**ADP-L-glycero-D-manno-heptose-6-epimerase (hldD) in Yersinia pestis**

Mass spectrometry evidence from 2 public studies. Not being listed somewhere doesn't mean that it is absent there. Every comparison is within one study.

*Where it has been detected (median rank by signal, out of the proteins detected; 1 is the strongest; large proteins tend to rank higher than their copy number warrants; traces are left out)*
- cultured cells: no. 150 of 1600 (1 study)
- flea proventriculus (Yersinia pestis with Xenopsylla cheopis): no. 180 of 1300 (1 study)

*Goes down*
- hdfR deletion vs wild type, grown at 21 °C [Yersinia pestis KIM10+ grown in LB broth at 21 °C to mid-exponential phase]: 1.6× (n=5)
- hdfR deletion vs wild type, grown at 37 °C [Yersinia pestis KIM10+ grown in LB broth at 37 °C to mid-exponential phase]: 2× (n=5)